Rattus norvegicus Sdad1 Protein SDA1 homolog

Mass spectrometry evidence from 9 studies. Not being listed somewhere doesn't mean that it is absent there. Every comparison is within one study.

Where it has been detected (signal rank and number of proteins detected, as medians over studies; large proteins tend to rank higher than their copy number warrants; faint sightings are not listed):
spleen  #740 of 2600 (1 study)
heart primordium  #1700 of 7200 (1 study)
primitive heart tube  #2100 of 7100 (1 study)
NR8383 cells  #2300 of 6000 (1 study)
R28 cells  #2100 of 4200 (1 study)
spermatocytes  #2200 of 4300 (1 study)
RCS cells  #2100 of 3400 (1 study)
INS-1 832/13 cells  #2100 of 3200 (1 study)
lung  #3200 of 6400 (2 studies, 860 to 5600)
INS-1E cells  #4100 of 10000 (1 study)
spermatids  #2700 of 4200 (1 study)
Sertoli cells  #3000 of 4400 (1 study)

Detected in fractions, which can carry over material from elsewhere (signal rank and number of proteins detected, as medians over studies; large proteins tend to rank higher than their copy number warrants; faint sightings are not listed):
INS-1E cells, nucleus  #1100 of 9300 (1 study)

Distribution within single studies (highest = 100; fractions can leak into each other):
spleen 100, testis 88, lung 87, brain 76
fractions of INS-1E cells: nucleus 100, membranes 17, whole 11, cytoplasm 2

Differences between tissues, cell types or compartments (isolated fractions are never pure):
cytoplasm vs total lysate [Rattus norvegicus INS-1E cells]: 6.1x lower (n=3)
nucleus vs total lysate [Rattus norvegicus INS-1E cells]: 8.4x higher (n=3)